Mus musculus Slc17a2 (Sodium-dependent phosphate transport protein 3)

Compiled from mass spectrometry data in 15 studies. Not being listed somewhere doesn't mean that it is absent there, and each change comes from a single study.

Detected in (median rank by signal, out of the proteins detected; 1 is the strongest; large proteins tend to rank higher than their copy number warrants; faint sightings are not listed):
liver [#3500 of 5400 (12 studies, middle half 3200 to 3600)]
spleen [#4200 of 6600 (1 study)]

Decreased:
CGI-58 ASO vs control ASO, both on CDAHFD — liver of mice fed a choline-deficient, L-amino acid-defined, high-fat diet — 1.5-fold (n=6)
advanced NASH (fibrotic) vs normal — liver of mice — 2-fold (n=8)
Suox knockout vs wild type — liver of mice — 8-fold (n=5)